Bacteroides thetaiotaomicron BT_1236 2,3-cyclic-nucleotide 2-phosphodiesterase

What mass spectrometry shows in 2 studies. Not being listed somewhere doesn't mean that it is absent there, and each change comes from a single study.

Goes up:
* egg-white protein vs glucose as sole carbon source — Bacteroides thetaiotaomicron VPI-5482 cultures in minimal medium — 2.3-fold (n=3)
* egg-white protein vs yeast protein as sole carbon source — Bacteroides thetaiotaomicron VPI-5482 cultures in minimal medium — 3.1-fold (n=4)

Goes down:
* BT1221 (G6PDH) deletion vs wild type — whole cells of Bacteroides thetaiotaomicron VPI-5482 — 2.7-fold (n=6)